# Serine protease inhibitor A3M (Serpina3m) in Mus musculus

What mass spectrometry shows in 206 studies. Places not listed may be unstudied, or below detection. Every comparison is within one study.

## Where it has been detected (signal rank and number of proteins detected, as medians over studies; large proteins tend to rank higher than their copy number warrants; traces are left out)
• visceral adipose tissue; no. 100 of 6300 (2 studies, 65 to 140)
• blood plasma (Mus musculus with Candida albicans); no. 28 of 450 (1 study)
• subcutaneous adipose tissue; no. 130 of 6200 (2 studies, 49 to 220)
• ascites; no. 70 of 1500 (2 studies, 67 to 73)
• bronchoalveolar lavage fluid; no. 96 of 1900 (2 studies, 19 to 170)
• brain interstitial fluid; no. 50 of 510 (1 study)
• blood plasma; no. 50 of 440 (19 studies, middle half 21 to 96)
• synovial fluid; no. 110 of 2000 (1 study)
• cecal contents (microbial community with Mus musculus); no. 200 of 1800 (1 study)
• blood serum; no. 110 of 350 (7 studies, 58 to 180)
• efferent mesenteric lymph; no. 110 of 350 (1 study)
• feces (microbial community with Mus musculus); no. 180 of 750 (1 study)
• peritoneal fluid; no. 85 of 160 (1 study)
• afferent mesenteric lymph; no. 130 of 330 (1 study)
• cerebrospinal fluid; no. 230 of 1100 (7 studies, 28 to 480)
• feces; no. 240 of 990 (1 study)
• pancreas; no. 700 of 7400 (2 studies, 470 to 930)
• subcutaneous white adipose tissue; no. 660 of 6100 (3 studies, 86 to 1800)
• gastrocnemius muscle; no. 470 of 3000 (2 studies, 220 to 710)
• oral lavage; no. 130 of 200 (1 study)
• epididymal white adipose tissue; no. 740 of 6200 (3 studies, 230 to 2900)
• urine; no. 420 of 1300 (2 studies, 400 to 430)
• triceps brachii muscle; no. 610 of 2000 (1 study)
• forepaw; no. 640 of 1800 (1 study)
• tendon; no. 870 of 3000 (2 studies, 210 to 1500)
• thymus; no. 1500 of 7900 (2 studies, 690 to 2300)
• hepatocytes; no. 1500 of 7100 (2 studies, 800 to 2200)
• saliva; no. 980 of 2700 (1 study)
• cecal submucosal edema; no. 860 of 2100 (1 study)
• brown adipose tissue; no. 1300 of 4700 (8 studies, middle half 410 to 2300)
• skeletal muscle; no. 1200 of 3800 (6 studies, 490 to 3200)
• muscle; no. 1200 of 3500 (1 study)
• colon; no. 1900 of 8200 (4 studies, 1000 to 3600)
• heart infarct border zone; no. 1100 of 2900 (1 study)
• forearm bone; no. 1800 of 6400 (1 study)
• thoracic aorta; no. 2000 of 7900 (1 study)
• gonadal adipose tissue; no. 1800 of 6400 (1 study)
• kidney; no. 1800 of 5800 (14 studies, middle half 1000 to 3100)
• heart left ventricle; no. 1600 of 4600 (4 studies, 380 to 2400)
• colon (Mus musculus with Citrobacter rodentium); no. 1700 of 4700 (1 study)
• right ventricle; no. 1800 of 4800 (4 studies, 600 to 3300)
• femur; no. 2100 of 6200 (1 study)
• hippocampal graft (Homo sapiens with Mus musculus); no. 2300 of 7600 (1 study)
• left ventricle; no. 1900 of 4800 (5 studies, 570 to 3200)
• sciatic nerve; no. 2300 of 6400 (5 studies, 49 to 2600)
• heart; no. 2000 of 4700 (10 studies, middle half 710 to 3000)
• adipose tissue; no. 2300 of 6500 (1 study)
• abscess interface (Mus musculus with Staphylococcus aureus); no. 1400 of 2200 (1 study)
• right atrium; no. 2400 of 5500 (2 studies, 2100 to 2700)
• ovary; no. 2700 of 6900 (2 studies, 1200 to 4100)
• calvaria; no. 2300 of 4600 (1 study)
• left atrium; no. 2500 of 5300 (2 studies, 2200 to 2700)
• pelvis; no. 2700 of 6100 (1 study)
• splenic red pulp macrophages; no. 2700 of 6400 (1 study)
• jejunum; no. 3000 of 7600 (2 studies, 700 to 5400)
• liver; no. 2600 of 5600 (53 studies, middle half 1500 to 3400)
• lung; no. 2900 of 6300 (12 studies, middle half 770 to 3400)
• skin; no. 2900 of 5400 (2 studies, 1000 to 4700)
• soleus muscle; no. 2600 of 4200 (3 studies, 360 to 3300)
• spleen; no. 3600 of 8300 (5 studies, 1100 to 4700)
• aorta; no. 2800 of 4800 (1 study)
• neuroblastoma tumor; no. 3800 of 8200 (2 studies, 3700 to 3900)
• paw skin; no. 3600 of 6900 (2 studies, 3100 to 4000)
• bone marrow; no. 3800 of 7600 (2 studies, 3500 to 4100)
• diaphragm; no. 3400 of 6100 (1 study)
• testis; no. 4300 of 8900 (2 studies, 3700 to 4900)
• intestine; no. 4300 of 7800 (2 studies, 3100 to 5500)
• dorsal root ganglion; no. 5500 of 8800 (2 studies, 4200 to 6700)
• kidney glomerulus; no. 5900 of 8800 (1 study)

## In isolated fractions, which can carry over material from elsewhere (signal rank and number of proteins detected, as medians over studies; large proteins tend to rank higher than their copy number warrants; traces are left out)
• blood serum, glycoprotein enrichment; no. 19 of 600 (1 study)
• blood serum, HDL; no. 45 of 610 (1 study)
• blood serum, depleted of abundant proteins; no. 58 of 740 (3 studies, 36 to 140)
• blood plasma, extracellular vesicles; no. 170 of 1200 (2 studies, 170 to 180)
• blood serum, VLDL; no. 170 of 960 (1 study)
• liver, cytoplasm; no. 770 of 6600 (1 study)
• liver, mitochondria; no. 550 of 2700 (1 study)
• gastrocnemius muscle, soluble fraction; no. 700 of 4300 (1 study)
• cytotoxic T cells, extracellular vesicles; no. 440 of 1500 (1 study)

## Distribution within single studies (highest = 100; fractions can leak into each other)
• subcutaneous white adipose tissue 100, heart 90, gonadal adipose tissue 88, skeletal muscle 64, down to spleen 16
• sciatic nerve 100, paw skin 62, dorsal root ganglion 42

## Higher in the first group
• Candida albicans infection vs naive, in wild-type mice, in blood plasma of C57BL/6J wild-type mice: 2.5× (n=6)
• yeast infection (72 h) vs naive, in wild-type mice, in blood plasma of 8-week-old C57BL/6J wild-type mice: 2.5× (n=6)
• malaria-associated ARDS at 7 days post-infection vs uninfected control, in serum of adult male DBA/2 mice: 2.4× (n=4)
• malaria-associated ARDS at 9 days post-infection vs uninfected control, in serum of adult male DBA/2 mice: 2.4× (n=4)
• malaria-associated ARDS at 7 days post-infection vs uninfected control, in TCA/acetone-precipitated serum of adult male DBA/2 mice: 2.4× (n=4)
• malaria-associated ARDS at 9 days post-infection vs uninfected control, in TCA/acetone-precipitated serum of adult male DBA/2 mice: 2.4× (n=4)
• adenine-induced chronic kidney disease vs control diet, both vehicle-treated, in blood serum of adult male C57BL/6JCrl mice: 2× (n=5)
• H. pylori gavage (4 weeks) vs water gavage, in serum of mice: 1.6× (n=6)
• adenine-induced chronic kidney disease vs control diet, both vehicle-treated, in tibial bone marrow of adult male C57BL/6JCrl mice: 3.3× (n=5)
• LPS (48 h) vs unchallenged, wild type mice, in bronchoalveolar lavage fluid of mice: 3.1×
• LPS (48 h) vs unchallenged, mannose receptor knockout mice, in bronchoalveolar lavage fluid of mice: 2.4×
• adenine-induced chronic kidney disease vs control diet, both vehicle-treated, in tibial cortical bone of adult male C57BL/6JCrl mice with bone marrow removed: 2.5× (n=5)
• COX10 knockout vs wild type, in gastrocnemius muscle of adult male mice: 2.2× (n=3)
• Lrrc58 siRNA B vs scramble siRNA, in primary hepatocytes isolated from mouse liver, cultured: 1.3× (n=5)
• high-fat diet-induced obesity vs chow-fed control, in inguinal white adipose tissue of adult male C57BL/6J mice: 1.8× (n=5)
• sepsis-associated acute kidney injury vs sepsis without kidney injury, both 24 h after LPS, in kidney of adult male C57BL/6 mice: 1.9× (n=6)
• ischemia-reperfusion injury vs sham, both on control diet, in kidney of male mice: 5.4× (n=3)
• ischemia-reperfusion injury vs sham, both on methionine-deprived diet, in kidney of male mice: 3× (n=3)
• DEN-induced tumor vs saline-treated liver, in mitochondria isolated from liver of adult C3H/HeJ mice: 3.4× (n=8)
• DEN-induced tumor vs nontumor tissue of DEN-treated mice, in mitochondria isolated from liver of adult C3H/HeJ mice: 2.8× (n=9)
• Apc/Smad4 intestinal cancer cachexia vs wild-type littermates, females, in liver of C57BL/6N-background mice: 2.7× (n=2)
• Apc/Smad4 intestinal cancer cachexia vs wild-type littermates, males, in liver of C57BL/6N-background mice: 2.2× (n=2)
• CDAHFD vs regular chow, in liver of mice: 2.6× (n=6)
• CCl4 vs olive oil control, in liver of male C57BL/6 mice: 2× (n=3)
• HPRT1 DsiRNA lipid nanoparticles vs no lipid nanoparticles, wild type, in liver of mice: 2.5× (n=3)
• treadmill exercise training vs sedentary, both on a high-fat diet, in liver of mice: 1.9× (n=8)
• H5N1 NS1 mutant (7 d) vs mock, in lungs of 22-week-old C57BL/6J mice: 4.5× (n=3)
• LPS vs saline control, in lung of adult male C57BL/6 mice: 1.6× (n=3)
• LPS plus insulin vs saline control, in lung of adult male C57BL/6 mice: 2× (n=3)
• bleomycin-induced fibrosis at day 28 vs healthy day 0, in lung tissue of mice: 2.2× (n=4)
• bleomycin vs saline, in Vcan heterozygous mice, in lung tissue of mice: 6.1× (n=3)
• bleomycin (21 days) vs PBS, in wild type, in lung of adult C57BL/6J mice: 1.9× (n=3)
• cerulein-induced acute pancreatitis vs sham, in pancreas of mice: 2.7× (n=6)
• treated vs untreated, in proximal colon of mice: 3.4× (n=8)
• Pkp2 conditional knockout vs control, in right ventricle of mice: 1.7× (n=5)
• skin incision vs sham, in skin of mice: 2.9× (n=3)
• imiquimod with vehicle gel vs vehicle gel only, in back skin of adult mice: 1.8× (n=6)

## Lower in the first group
• high-fat diet vs chow diet, both without exercise, in blood plasma of male C57BL/6J mice: 1.9× (n=11)
• 12 days after Trypanosoma brucei brucei infection vs before infection, in haptoglobin-knockout mice, in blood plasma of haptoglobin-knockout mice: 1.6× (n=3)
• 4 weeks high-fat diet then 4 weeks chow vs 8 weeks regular chow, in epididymal visceral white adipose tissue of mice: 4.3× (n=5)
• Tg-SwDI vs wild type, both placebo treated, in hippocampus of female mice: 1.3× (n=4)
• wild-type Citrobacter rodentium infection vs uninfected, in intestinal epithelial cells isolated from the colon of mice: 1.7× (n=2)
• 4 weeks vs 1 week of age, in kidney of C57BL/6J mice: 2.9× (n=10)
• methionine-deprived diet vs control diet, both after ischemia-reperfusion injury, in kidney of male mice: 1.5× (n=3)
• NPLC0393 vs no NPLC0393, both with CCl4, in liver of male C57BL/6 mice: 1.8× (n=3)
• hepatocyte GR knockout vs GFP control, unfed at zeitgeber time 12, in liver of adult Nr3c1 fl/fl mice: 3.2× (n=6)
• hepatocyte GR knockout vs GFP control, fed at zeitgeber time 18, in liver of adult Nr3c1 fl/fl mice: 2× (n=6)
• hepatocyte Tsc1 knockout vs wild type, in livers of adult female mice after 24 h fasting: 1.3× (n=4)
• hepatocyte Tsc1 knockout with RagA GTP vs wild type, in livers of adult female mice after 24 h fasting: 1.4× (n=4)
• high-fat diet vs normal chow diet, in liver of mice: 1.9× (n=8)
• Adh5 knockout vs wild type, both bleomycin-treated, in lung of adult C57BL/6J mice: 1.6× (n=3)
• exercise training vs sedentary, in triceps muscle of mice: 4.5× (n=5)

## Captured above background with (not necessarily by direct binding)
• LysoTag (L+) lysosome IP vs control (L-) IP, in lysosome immunoprecipitates from liver of adult mice: 66× (n=3)
• anti-Z-AAT immunoprecipitation in PiZ mice vs in wild-type mice, in anti-human alpha-1 antitrypsin immunoprecipitates from livers of male C57BL/6J mice: quantified only in AAT IP PiZ (n=4)

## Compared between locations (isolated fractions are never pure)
• dorsal spinal cord vs dorsal root ganglia, in Mus musculus: quantified only in DRG (n=6)
• kidney vs brain, in Mus musculus: 3.6× higher (n=2)
• left atrium vs left ventricle, in heart tissue of mice: 1.9× higher (n=3)
• liver vs brain, in Mus musculus: 3.4× higher (n=2)
• right atrium vs right ventricle, in heart tissue of mice: 2× higher (n=3)
• tendon vs central muscle, in soleus muscle of mice, dissected into parts: 4.6× higher (n=4)